== TMEM41B Transmembrane protein 41B in Chlorocebus sabaeus [A0A0D9QWS9] ==

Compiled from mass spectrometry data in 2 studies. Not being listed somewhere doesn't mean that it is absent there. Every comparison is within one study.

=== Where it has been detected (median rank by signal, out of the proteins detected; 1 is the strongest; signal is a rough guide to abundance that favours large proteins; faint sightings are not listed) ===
- COS-7 cells  #3300 of 7900 (1 study)

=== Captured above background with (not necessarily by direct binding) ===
- GFP-Rac1 Q61L pull-down vs GFP alone — anti-GFP pull-downs from transfected COS7 cells — quantified only in Rac1 Q61L (n=3)
- GFP-Rac1 P29S/Q61L pull-down vs GFP alone — anti-GFP pull-downs from transfected COS7 cells — quantified only in Rac1 P29S/Q61L (n=3)